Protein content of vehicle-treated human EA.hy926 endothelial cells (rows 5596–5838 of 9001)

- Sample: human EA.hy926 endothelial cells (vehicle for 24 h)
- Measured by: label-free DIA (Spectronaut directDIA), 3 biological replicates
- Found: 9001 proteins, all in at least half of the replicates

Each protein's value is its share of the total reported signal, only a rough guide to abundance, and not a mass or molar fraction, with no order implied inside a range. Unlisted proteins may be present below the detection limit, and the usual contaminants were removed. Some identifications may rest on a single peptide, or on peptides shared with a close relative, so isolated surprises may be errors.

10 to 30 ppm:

| Symbol | Name |
| --- | --- |
| AACS | Acetoacetyl-CoA synthetase |
| AAMP | Angio-associated migratory cell protein |
| ABCC5 | ATP-binding cassette sub-family C member 5 |
| ABITRAM | Protein Abitram |
| ACTMAP | Actin maturation protease |
| AEN | Apoptosis-enhancing nuclease |
| AGMAT | Guanidino acid hydrolase, mitochondrial |
| AGPAT4 | 1-acyl-sn-glycerol-3-phosphate acyltransferase delta |
| AIDA | Axin interactor, dorsalization-associated protein |
| AKAP11 | A-kinase anchor protein 11 |
| AKR1C3 | Aldo-keto reductase family 1 member C3 |
| ALKBH2 | DNA oxidative demethylase ALKBH2 |
| ALKBH8 | tRNA (carboxymethyluridine(34)-5-O)-methyltransferase ALKBH8 |
| ANGPTL4 | Angiopoietin-related protein 4 |
| ANKRD20A12P | Putative ankyrin repeat domain-containing protein 20A12 pseudogene |
| APBB2 | Amyloid beta precursor protein binding family B member 2 |
| APTX | Aprataxin |
| ARFRP1 | ADP-ribosylation factor-related protein 1 |
| ARHGAP21 | Rho GTPase-activating protein 21 |
| ARHGAP23 | Rho GTPase activating protein 23 |
| ARL13B | ADP-ribosylation factor-like protein 13B |
| ATF7 | Cyclic AMP-dependent transcription factor ATF-7 |
| ATF7IP | Activating transcription factor 7-interacting protein 1 |
| ATG2A | Autophagy-related protein 2 homolog A |
| ATP5IF1 | ATPase inhibitor, mitochondrial |
| ATP6AP2 | Renin receptor |
| ATP9B | Probable phospholipid-transporting ATPase IIB |
| B3KMB3 | cDNA FLJ10629 fis, clone NT2RP2005620, highly similar to Epsin-2 |
| B3KPS5 | G protein-coupled receptor kinase |
| B4DG31 | Plastin-3 |
| B4GALT7 | Beta-1,4-galactosyltransferase 7 |
| BBS7 | BBSome complex member BBS7 |
| BOD1 | Biorientation of chromosomes in cell division protein 1 |
| BRIP1 | Fanconi anemia group J protein |
| BRK1 | Protein BRICK1 |
| C11orf54 | Ester hydrolase C11orf54 |
| C3orf38 | Uncharacterized protein C3orf38 |
| CALCOCO2 | Calcium-binding and coiled-coil domain-containing protein 2 |
| CAPRIN2 | Caprin-2 |
| CD58 | Lymphocyte function-associated antigen 3 |
| CD99L2 | CD99 antigen-like protein 2 |
| CDR2 | Cerebellar degeneration-related protein 2 |
| CEND1 | Cell cycle exit and neuronal differentiation protein 1 |
| CENPS | Centromere protein S |
| CEP170B | Centrosomal protein of 170 kDa protein B |
| CEP44 | Centrosomal protein of 44 kDa |
| CHN1 | N-chimaerin |
| CIAO2A | Cytosolic iron-sulfur assembly component 2A |
| CIRBP | Cold-inducible RNA-binding protein |
| CLEC11A | C-type lectin domain family 11 member A |
| CLK3 | Dual specificity protein kinase CLK3 |
| CNBP | CCHC-type zinc finger nucleic acid binding protein |
| CRIPT | Cysteine-rich PDZ-binding protein |
| CRTC2 | CREB-regulated transcription coactivator 2 |
| CSNK1G2 | Casein kinase I isoform gamma-2 |
| CSTPP1 | Centriolar satellite-associated tubulin polyglutamylase complex regulator 1 |
| CTBS | Di-N-acetylchitobiase |
| CUL7 | Cullin-7 |
| CWC15 | Spliceosome-associated protein CWC15 homolog |
| CWC25 | Pre-mRNA-splicing factor CWC25 homolog |
| CYLD | Ubiquitin carboxyl-terminal hydrolase CYLD |
| CYTH2 | Cytohesin-2 |
| DIXDC1 | Dixin |
| DKFZp781D1722 | Uncharacterized protein DKFZp781D1722 |
| DMAC2 | Distal membrane-arm assembly complex protein 2 |
| DMXL1 | DmX-like protein 1 |
| DNAJC21 | DnaJ homolog subfamily C member 21 |
| DPYD | Dihydropyrimidine dehydrogenase [NADP(+)] |
| DR1 | Protein Dr1 |
| DUSP23 | Dual specificity protein phosphatase 23 |
| EDEM1 | ER degradation-enhancing alpha-mannosidase-like protein 1 |
| ENSA | Alpha-endosulfine |
| FANCG | Fanconi anemia group G protein |
| FBXO17 | F-box only protein 17 |
| FBXO28 | F-box only protein 28 |
| FHIP1B | FHF complex subunit HOOK-interacting protein 1B |
| FIG4 | Polyphosphoinositide phosphatase |
| FIZ1 | Flt3-interacting zinc finger protein 1 |
| GALNT4 | Polypeptide N-acetylgalactosaminyltransferase 4 |
| GDAP2 | Ganglioside-induced differentiation-associated protein 2 |
| GFER | FAD-linked sulfhydryl oxidase ALR |
| GIGYF1 | GRB10-interacting GYF protein 1 |
| GNG5 | Guanine nucleotide-binding protein G(I)/G(S)/G(O) subunit gamma-5 |
| GNPAT | Dihydroxyacetone phosphate acyltransferase |
| GON4L | GON-4-like protein |
| GPAT4 | Glycerol-3-phosphate acyltransferase 4 |
| GPATCH2 | G patch domain-containing protein 2 |
| GRPEL2 | GrpE protein homolog 2, mitochondrial |
| HEG1 | Protein HEG homolog 1 |
| HMG20B | SWI/SNF-related matrix-associated actin-dependent regulator of chromatin subfamily E member 1-related |
| HPS3 | BLOC-2 complex member HPS3 |
| HTT | Huntingtin |
| IBA57 | Iron-sulfur cluster assembly factor IBA57, mitochondrial |
| IDH3G | Isocitrate dehydrogenase [NAD] subunit gamma, mitochondrial |
| IFIT3 | Interferon-induced protein with tetratricopeptide repeats 3 |
| IGFBP7 | Insulin-like growth factor-binding protein 7 |
| IL13RA1 | Interleukin-13 receptor subunit alpha-1 |
| IMPACT | Protein IMPACT |
| IPO13 | Importin-13 |
| ITGB6 | Integrin beta-6 |
| ITPRIPL2 | Inositol 1,4,5-trisphosphate receptor-interacting protein-like 2 |
| JADE2 | E3 ubiquitin-protein ligase Jade-2 |
| JMJD1C | Probable JmjC domain-containing histone demethylation protein 2C |
| KANSL1 | KAT8 regulatory NSL complex subunit 1 |
| KDELR3 | ER lumen protein-retaining receptor 3 |
| KIAA2013 | Uncharacterized protein KIAA2013 |
| KIF3C | Kinesin-like protein KIF3C |
| KLF2 | Krueppel-like factor 2 |
| KLF3 | Krueppel-like factor 3 |
| L1RE1 | LINE-1 retrotransposable element ORF1 protein |
| LAMA3 | Laminin subunit alpha-3 |
| LDLRAD3 | Low-density lipoprotein receptor class A domain-containing protein 3 |
| LPIN1 | Phosphatidate phosphatase LPIN1 |
| LRRC8D | Volume-regulated anion channel subunit LRRC8D |
| LSM1 | U6 snRNA-associated Sm-like protein LSm1 |
| LSM14B | Protein LSM14 homolog B |
| MAEA | E3 ubiquitin-protein transferase MAEA |
| MAP4K2 | Mitogen-activated protein kinase kinase kinase kinase 2 |
| MAPKAPK2 | MAP kinase-activated protein kinase 2 |
| MCM3AP | Germinal-center associated nuclear protein |
| MCRS1 | Microspherule protein 1 |
| MED8 | Mediator of RNA polymerase II transcription subunit 8 |
| MEST | Mesoderm-specific transcript homolog protein |
| METTL17 | Ribosome assembly protein METTL17, mitochondrial |
| METTL5 | rRNA N(6)-adenosine-methyltransferase METTL5 |
| MGARP | Protein MGARP |
| MIB2 | E3 ubiquitin-protein ligase MIB2 |
| MROH1 | Maestro heat-like repeat-containing protein family member 1 |
| MSANTD2 | Myb/SANT-like DNA-binding domain-containing protein 2 |
| MSH3 | DNA mismatch repair protein Msh3 |
| MSRA | Mitochondrial peptide methionine sulfoxide reductase |
| MTMR14 | Phosphatidylinositol-3,5-bisphosphate 3-phosphatase MTMR14 |
| MXRA7 | HBV PreS1-transactivated protein 1 |
| MYO10 | Unconventional myosin-X |
| MYO15B | Unconventional myosin-XVB |
| N4BP1 | NEDD4-binding protein 1 |
| NAA38 | N-alpha-acetyltransferase 38, NatC auxiliary subunit |
| NAP1L5 | Nucleosome assembly protein 1-like 5 |
| NBR1 | Next to BRCA1 gene 1 protein |
| NCK2 | Cytoplasmic protein NCK2 |
| NEK1 | Serine/threonine-protein kinase Nek1 |
| NFIC | Nuclear factor 1 C-type |
| NKAPD1 | Uncharacterized protein NKAPD1 |
| NME3 | Nucleoside diphosphate kinase 3 |
| NOPCHAP1 | NOP protein chaperone 1 |
| NQO2 | Ribosyldihydronicotinamide dehydrogenase [quinone] |
| OAS2 | 2'-5'-oligoadenylate synthase 2 |
| OTUD6B | Deubiquitinase OTUD6B |
| OVCA2 | Esterase OVCA2 |
| PAAT | ATPase PAAT |
| PALS1 | Protein PALS1 |
| PARP2 | Poly [ADP-ribose] polymerase 2 |
| PCNX3 | Pecanex-like protein 3 |
| PDE4DIP | Phosphodiesterase 4D interacting protein |
| PHF20L1 | PHD finger protein 20-like protein 1 |
| PHKG2 | Phosphorylase b kinase gamma catalytic chain, liver/testis isoform |
| PIAS2 | E3 SUMO-protein ligase PIAS2 |
| PIGU | GPI-anchor transamidase component PIGU |
| PIK3R1 | Phosphatidylinositol 3-kinase regulatory subunit alpha |
| PKN3 | Serine/threonine-protein kinase N3 |
| PLCB1 | 1-phosphatidylinositol 4,5-bisphosphate phosphodiesterase beta-1 |
| PLD1 | Phospholipase D1 |
| PLEKHA5 | Pleckstrin homology domain-containing family A member 5 |
| PLPP3 | Phospholipid phosphatase 3 |
| POLR2K | DNA-directed RNA polymerases I, II, and III subunit RPABC4 |
| PRKCI | Protein kinase C iota type |
| PRMT3 | Protein arginine N-methyltransferase 3 |
| PXMP4 | Peroxisomal membrane protein 4 |
| QSER1 | Glutamine and serine-rich protein 1 |
| R3HDM1 | R3H domain-containing protein 1 |
| RAB31 | Ras-related protein Rab-31 |
| RAB40B/RAB40C | Ras-related protein Rab-40B |
| RAB5IF | GEL complex subunit OPTI |
| RASA3 | Ras GTPase-activating protein 3 |
| RASSF8 | Ras association domain-containing protein 8 |
| RBBP9 | Serine hydrolase RBBP9 |
| RBFA | Putative ribosome-binding factor A, mitochondrial |
| RCCD1 | RCC1 domain-containing protein 1 |
| RCOR3 | REST corepressor 3 |
| RGS3 | Regulator of G-protein signaling 3 |
| RHOJ | Rho-related GTP-binding protein RhoJ |
| RICTOR | Rapamycin-insensitive companion of mTOR |
| RP9 | Retinitis pigmentosa 9 protein |
| RPS6KB2 | Ribosomal protein S6 kinase beta-2 |
| SACS | Sacsin |
| SARM1 | NAD(+) hydrolase SARM1 |
| SDE2 | Splicing regulator SDE2 |
| SDHAF2 | Succinate dehydrogenase assembly factor 2, mitochondrial |
| SEC14L1 | SEC14-like protein 1 |
| SELENOS | Selenoprotein S |
| SKIV2L | Superkiller complex protein 2 |
| SLC12A7 | Solute carrier family 12 member 7 |
| SLC25A17 | Peroxisomal membrane protein PMP34 |
| SLIT2 | Slit homolog 2 protein |
| SMARCAL1 | SWI/SNF-related matrix-associated actin-dependent regulator of chromatin subfamily A-like protein 1 |
| SOX13 | Transcription factor SOX-13 |
| SPAG1 | Sperm-associated antigen 1 |
| SPATA31H1 | Chromosome 2 open reading frame 16 |
| SPIRE1 | Protein spire homolog 1 |
| SRSF8 | Serine/arginine-rich splicing factor 8 |
| ST3GAL2 | CMP-N-acetylneuraminate-beta-galactosamide-alpha-2,3-sialyltransferase 2 |
| ST7 | Suppression of tumorigenicity 7 |
| STK3 | Serine/threonine-protein kinase 3 |
| STOML1 | Stomatin-like protein 1 |
| STRIP1 | Striatin-interacting protein 1 |
| STX3 | Syntaxin-3 |
| STYX | Serine/threonine/tyrosine-interacting protein |
| TBCE | Tubulin-specific chaperone E |
| TFAP4 | Transcription factor AP-4 |
| THEM4 | Acyl-coenzyme A thioesterase THEM4 |
| TMEM231 | Transmembrane protein 231 |
| TNFAIP8L1 | Tumor necrosis factor alpha-induced protein 8-like protein 1 |
| TNFRSF1A | Tumor necrosis factor receptor superfamily member 1A |
| TONSL | Tonsoku-like protein |
| TRABD | TraB domain-containing protein |
| TRAF7 | E3 ubiquitin-protein ligase TRAF7 |
| TRIM16 | Tripartite motif-containing protein 16 |
| TRIM37 | E3 ubiquitin-protein ligase TRIM37 |
| TRIM65 | E3 ubiquitin-protein ligase TRIM65 |
| TRMT61A | tRNA (adenine(58)-N(1))-methyltransferase catalytic subunit TRMT61A |
| TRPT1 | tRNA 2'-phosphotransferase 1 |
| TSEN2 | tRNA-splicing endonuclease subunit Sen2 |
| TTC7B | Tetratricopeptide repeat protein 7B |
| TVP23B | Golgi apparatus membrane protein TVP23 homolog B |
| UBN1 | Ubinuclein-1 |
| UIMC1 | BRCA1-A complex subunit RAP80 |
| ULBP2 | UL16-binding protein 2 |
| URGCP | Up-regulator of cell proliferation |
| USF2 | Upstream stimulatory factor 2 |
| USP16 | Ubiquitin carboxyl-terminal hydrolase 16 |
| USP22 | Ubiquitin carboxyl-terminal hydrolase 22 |
| USP32 | Ubiquitin carboxyl-terminal hydrolase 32 |
| USP40 | Ubiquitin carboxyl-terminal hydrolase 40 |
| UST | Uronyl 2-sulfotransferase |
| UXT | Protein UXT |
| VPS37B | Vacuolar protein sorting-associated protein 37B |
| VSIG10 | V-set and immunoglobulin domain-containing protein 10 |
| WAC | WW domain-containing adapter protein with coiled-coil |
| WASHC3 | WASH complex subunit 3 |
| WDR81 | WD repeat-containing protein 81 |
| ZMYM1 | Zinc finger MYM-type protein 1 |
| ZSWIM8 | Zinc finger SWIM domain-containing protein 8 |
| ZWILCH | Protein zwilch homolog |